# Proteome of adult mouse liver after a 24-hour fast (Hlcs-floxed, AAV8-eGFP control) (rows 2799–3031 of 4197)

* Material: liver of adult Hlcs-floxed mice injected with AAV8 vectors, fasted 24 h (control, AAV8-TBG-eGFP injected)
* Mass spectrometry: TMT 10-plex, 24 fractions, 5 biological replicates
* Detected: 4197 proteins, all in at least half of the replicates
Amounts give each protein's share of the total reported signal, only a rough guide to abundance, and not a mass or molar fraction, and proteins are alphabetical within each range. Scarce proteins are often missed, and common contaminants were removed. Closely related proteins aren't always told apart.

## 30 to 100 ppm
* Acot2, Acyl-coenzyme A thioesterase 2, mitochondrial
* Agk, Acylglycerol kinase, mitochondrial
* Amy1, Alpha-amylase 1
* Arsa, Arylsulfatase A
* Chil3, Chitinase-like protein 3
* Ciao1, Probable cytosolic iron-sulfur protein assembly protein CIAO1
* Commd6, COMM domain-containing protein 6
* Cops7a, COP9 signalosome complex subunit 7a
* Cybb, NADPH oxidase 2
* Eva1a, protein eva-1 homolog A isoform X1
* F13a1, Coagulation factor XIII A chain
* Fbln1, Fibulin-1
* Gabarapl1, Gamma-aminobutyric acid receptor-associated protein-like 1
* Gca, Grancalcin
* Iba57, Iron-sulfur cluster assembly factor IBA57, mitochondrial
* Isg15, Ubiquitin-like protein ISG15
* Lgals3, galectin-3
* Lipt1, Lipoyl amidotransferase LIPT1, mitochondrial
* Mlx, Max-like protein X
* NP_001345925.1, diphosphoinositol polyphosphate phosphohydrolase 2 isoform 1
* NP_001366066.1, LIM and senescent cell antigen-like-containing domain protein 2 isoform 1
* Preb, Guanine nucleotide-exchange factor SEC12
* Psmd4, 26S proteasome non-ATPase regulatory subunit 4
* Rap1gds1, Rap1 GTPase-GDP dissociation stimulator 1
* Rnf40, E3 ubiquitin-protein ligase BRE1B
* Sh3bp2, SH3 domain-binding protein 2 isoform b
* Snrpb2, U2 small nuclear ribonucleoprotein B''
* Sumf1, Formylglycine-generating enzyme
* Tmem109, Voltage-gated monoatomic cation channel TMEM109
* XP_006507602.1, syntaxin-4 isoform X1
* XP_030101527.1, septin-4 isoform X9

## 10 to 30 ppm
* Abcb10, ATP-binding cassette sub-family B member 10, mitochondrial
* Abcb8, Mitochondrial potassium channel ATP-binding subunit
* Abcg2, broad substrate specificity ATP-binding cassette transporter ABCG2 isoform X1
* Abhd2, Monoacylglycerol lipase ABHD2
* Abi1, Abl interactor 1
* Acat2, Acetyl-CoA acetyltransferase, cytosolic
* Akap8, A-kinase anchor protein 8
* Akr1c20, aldo-keto reductase family 1, member C20
* Akt1s1, Proline-rich AKT1 substrate 1
* Ankfy1, Rabankyrin-5
* Apoa2, Apolipoprotein A-II
* Apod, Apolipoprotein D
* Aqp1, Aquaporin-1
* Arih2, E3 ubiquitin-protein ligase ARIH2
* Atp2b2, plasma membrane calcium-transporting ATPase 2 isoform X10
* Bcap29, B-cell receptor-associated protein 29
* Bcl2l1, bcl-2-like protein 1 isoform b
* Carm1, Histone-arginine methyltransferase CARM1
* Cbfb, Core-binding factor subunit beta
* Ccdc93, Coiled-coil domain-containing protein 93
* Cept1, Choline/ethanolaminephosphotransferase 1
* Cers2, Ceramide synthase 2
* Cfp, Properdin
* Chac2, Putative glutathione-specific gamma-glutamylcyclotransferase 2
* Chchd4, Mitochondrial intermembrane space import and assembly protein 40
* Cirbp, Cold-inducible RNA-binding protein
* Clec4g, C-type lectin domain family 4 member G
* Clns1a, methylosome subunit pICln
* Cmtr1, Cap-specific mRNA (nucleoside-2'-O-)-methyltransferase 1
* Cnn2, Calponin-2
* Cnp, 2',3'-cyclic-nucleotide 3'-phosphodiesterase
* Commd3, COMM domain-containing protein 3
* Cpsf1, Cleavage and polyadenylation specificity factor subunit 1
* Crbn, Protein cereblon
* Cyp4a31, cytochrome P450, family 4, subfamily a, polypeptide 31 isoform 1
* Cyp4f13, cytochrome P450, family 4, subfamily f, polypeptide 13
* Ddx17, Probable ATP-dependent RNA helicase DDX17
* Ddx3y, ATP-dependent RNA helicase DDX3Y
* Dhrs7, Dehydrogenase/reductase SDR family member 7
* Dpm3, Dolichol-phosphate mannosyltransferase subunit 3
* Dusp23, Dual specificity protein phosphatase 23
* Ecsit, Evolutionarily conserved signaling intermediate in Toll pathway, mitochondrial
* Ehd4, EH domain-containing protein 4
* Elp1, Elongator complex protein 1
* Emc3, ER membrane protein complex subunit 3
* Emc7, Endoplasmic reticulum membrane protein complex subunit 7
* F9, Coagulation factor IX
* Fadd, FAS-associated death domain protein
* Fn3k, Fructosamine-3-kinase
* Fto, Alpha-ketoglutarate-dependent dioxygenase FTO
* Gadd45gip1, Large ribosomal subunit protein mL64
* Gfm2, Ribosome-releasing factor 2, mitochondrial
* Gm4951, uncharacterized protein LOC240327
* Golim4, Golgi integral membrane protein 4 isoform 1
* Gpc6, glypican-6 isoform 1 precursor
* Grb14, Growth factor receptor-bound protein 14
* Hars2, Histidine--tRNA ligase, mitochondrial
* Hdac6, Protein deacetylase HDAC6
* Helb, DNA helicase B
* Hmgb2, High mobility group protein B2
* Hras, GTPase HRas
* Hspa14, Heat shock 70 kDa protein 14
* Hyou1, Hypoxia up-regulated protein 1
* Ifit1, Antiviral innate immune response effector IFIT1
* Ifitm3, Interferon-induced transmembrane protein 3
* Igf2bp2, Insulin-like growth factor 2 mRNA-binding protein 2
* Ivns1abp, Influenza virus NS1A-binding protein homolog
* Jpt2, Jupiter microtubule associated homolog 2
* Ldhb, L-lactate dehydrogenase B chain
* Lsm2, U6 snRNA-associated Sm-like protein LSm2 isoform 1
* Lsm4, U6 snRNA-associated Sm-like protein LSm4 isoform X1
* Lyar, Cell growth-regulating nucleolar protein
* Lyn, Tyrosine-protein kinase Lyn
* Lyplal1, Lysophospholipase-like protein 1
* Micu1, Calcium uptake protein 1, mitochondrial
* Mmaa, Methylmalonic aciduria type A homolog, mitochondrial
* Mpv17, protein Mpv17 isoform 3
* Mrpl16, Large ribosomal subunit protein uL16m
* Mrpl30, Large ribosomal subunit protein uL30m
* Mrps11, 28S ribosomal protein S11, mitochondrial isoform 1
* Mrps18a, Large ribosomal subunit protein mL66
* Mthfsl, 5, 10-methenyltetrahydrofolate synthetase-like isoform 1
* Mul1, Mitochondrial ubiquitin ligase activator of NFKB 1
* Mup17, Major urinary protein 17
* Mup22, major urinary protein 22 precursor
* Myl12b, Myosin regulatory light chain 12B
* Naa25, N-alpha-acetyltransferase 25, NatB auxiliary subunit
* Nadk2, NAD kinase 2, mitochondrial
* Ndufaf7, Protein arginine methyltransferase NDUFAF7, mitochondrial
* Ndufb6, NADH dehydrogenase [ubiquinone] 1 beta subcomplex subunit 6
* Nherf2, Na(+)/H(+) exchange regulatory cofactor NHE-RF2
* Nhsl3, NHS-like protein 3
* Nmrk1, Nicotinamide riboside kinase 1
* NP_001344003.1, tumor protein D52 isoform 8
* NP_001344828.1, 39S ribosomal protein L4, mitochondrial isoform 1
* NP_001346156.1, choline transporter-like protein 2 isoform 3
* NP_001349060.1, endoplasmic reticulum metallopeptidase 1 isoform 2
* NP_001371086.1, paralemmin-2 isoform 8
* Nubp1, Cytosolic Fe-S cluster assembly factor NUBP1
* Ostc, Oligosaccharyltransferase complex subunit OSTC
* Papss1, Bifunctional 3'-phosphoadenosine 5'-phosphosulfate synthase 1
* Parn, Poly(A)-specific ribonuclease PARN
* Pecam1, Platelet endothelial cell adhesion molecule
* Pex6, Peroxisomal ATPase PEX6
* Pfkm, ATP-dependent 6-phosphofructokinase, muscle type
* Phkg2, Phosphorylase b kinase gamma catalytic chain, liver/testis isoform
* Pip5k1c, Phosphatidylinositol 4-phosphate 5-kinase type-1 gamma
* Plekho2, Pleckstrin homology domain-containing family O member 2
* Plod3, Multifunctional procollagen lysine hydroxylase and glycosyltransferase LH3
* Polb, DNA polymerase beta
* Ppbp, platelet basic protein precursor
* Prepl, Prolyl endopeptidase-like
* Prorsd1, Prolyl-tRNA synthetase associated domain-containing protein 1
* Prune1, Exopolyphosphatase PRUNE1
* Psmg1, Proteasome assembly chaperone 1
* Psph, Phosphoserine phosphatase
* Ptdss1, Phosphatidylserine synthase 1
* Ptpn23, Tyrosine-protein phosphatase non-receptor type 23
* Q8K039, Uncharacterized protein KIAA1143 homolog
* Q9CYS6, Uncharacterized protein C2orf72 homolog
* QNG1, Queuosine 5'-phosphate N-glycosylase/hydrolase
* Rbm14, RNA-binding protein 14
* Rcn2, Reticulocalbin-2
* Rin3, Ras and Rab interactor 3
* Rnf20, E3 ubiquitin-protein ligase BRE1A
* Rnf25, E3 ubiquitin-protein ligase RNF25
* Rpa3, Replication protein A 14 kDa subunit
* Rras2, Ras-related protein R-Ras2
* RtcA, RNA 3'-terminal phosphate cyclase
* Sec24b, protein transport protein Sec24B
* Serpina3m, Serine protease inhibitor A3M
* Sh3bgrl3, SH3 domain-binding glutamic acid-rich-like protein 3
* Slc25a12, Electrogenic aspartate/glutamate antiporter SLC25A12, mitochondrial
* Slc25a21, mitochondrial 2-oxodicarboxylate carrier isoform 2
* Slc25a42, Mitochondrial coenzyme A transporter SLC25A42
* Slc6a13, Sodium- and chloride-dependent GABA transporter 2
* Smpdl3a, Cyclic GMP-AMP phosphodiesterase SMPDL3A
* Smu1, WD40 repeat-containing protein SMU1
* Snap23, synaptosomal-associated protein 23 isoform X1
* Snrpd1, Small nuclear ribonucleoprotein Sm D1
* Snrpe, Small nuclear ribonucleoprotein E
* Snrpn, Small nuclear ribonucleoprotein-associated protein N
* Snu13, NHP2-like protein 1
* Sod3, Extracellular superoxide dismutase [Cu-Zn]
* Spryd7, SPRY domain-containing protein 7
* Stat2, signal transducer and activator of transcription 2
* Stxbp3, Syntaxin-binding protein 3
* Supv3l1, ATP-dependent RNA helicase SUPV3L1, mitochondrial
* Synj2bp, Synaptojanin-2-binding protein
* Tapbp, tapasin isoform 1 precursor
* Tbc1d15, TBC1 domain family member 15
* Tbc1d9b, TBC1 domain family member 9B
* Tbcc, Tubulin-specific chaperone C
* Tbx3, T-box transcription factor TBX3
* Thtpa, Thiamine-triphosphatase
* Tm7sf2, Delta(14)-sterol reductase TM7SF2
* Tmem126a, Transmembrane protein 126A
* Tmem147, BOS complex subunit TMEM147
* Tom1, Target of Myb1 membrane trafficking protein
* Top2b, DNA topoisomerase 2-beta
* Tppp, Tubulin polymerization-promoting protein
* Trmt5, tRNA (guanine(37)-N(1))-methyltransferase
* Txlng, Gamma-taxilin
* Txndc17, Thioredoxin domain-containing protein 17
* U2af1, Splicing factor U2AF 35 kDa subunit
* Ube2o, (E3-independent) E2 ubiquitin-conjugating enzyme UBE2O
* Ubl4a, ubiquitin-like protein 4A
* Ubr2, E3 ubiquitin-protein ligase UBR2
* Ubtf, nucleolar transcription factor 1 isoform 3
* Vasp, Vasodilator-stimulated phosphoprotein
* Wapl, Wings apart-like protein homolog
* Was, Actin nucleation-promoting factor WAS
* Wrnip1, ATPase WRNIP1
* XP_006498923.1, tyrosine-protein kinase Mer isoform X1
* XP_006504154.1, CAD protein isoform X1
* XP_006507586.1, cGMP-dependent 3',5'-cyclic phosphodiesterase isoform X1
* XP_006511557.1, alpha-mannosidase 2C1 isoform X1
* XP_006511895.1, ubiquitin carboxyl-terminal hydrolase 19 isoform X1
* XP_006515533.1, ena/VASP-like protein isoform X1
* XP_006519789.1, sarcolemmal membrane-associated protein isoform X3
* XP_006521601.1, myotubularin-related protein 5 isoform X1
* XP_006522811.1, arf-GAP with coiled-coil, ANK repeat and PH domain-containing protein 2 isoform X5
* XP_006522968.1, GA-binding protein alpha chain isoform X1
* XP_006527503.1, survival of motor neuron-related-splicing factor 30 isoform X1
* XP_006532602.1, breast carcinoma-amplified sequence 3 homolog isoform X13
* XP_011237019.1, PTB-containing, cubilin and LRP1-interacting protein isoform X1
* XP_011238040.1, methionine aminopeptidase 1D, mitochondrial isoform X3
* XP_011240976.2, pyruvate kinase PKM isoform X1
* XP_011245947.2, sorting nexin-12 isoform X1
* XP_011247852.1, enolase-phosphatase E1 isoform X1
* XP_011248862.1, coiled-coil domain-containing protein 9 isoform X1
* XP_017170618.1, extended synaptotagmin-2 isoform X1
* XP_030098095.1, liprin-beta-2 isoform X10
* XP_030101222.1, ankyrin repeat and sterile alpha motif domain-containing protein 1B isoform X5
* XP_030102707.1, cyclic AMP-dependent transcription factor ATF-2 isoform X3
* XP_036008812.1, CCR4-NOT transcription complex subunit 3 isoform X1
* XP_036013164.1, rho-associated protein kinase 2 isoform X2
* XP_036016453.1, tRNA-dihydrouridine(47) synthase
* XP_036017614.1, protein O-GlcNAcase isoform X1
* Yes1, Tyrosine-protein kinase Yes
* Ythdf2, YTH domain-containing family protein 2
* Zhx3, Zinc fingers and homeoboxes protein 3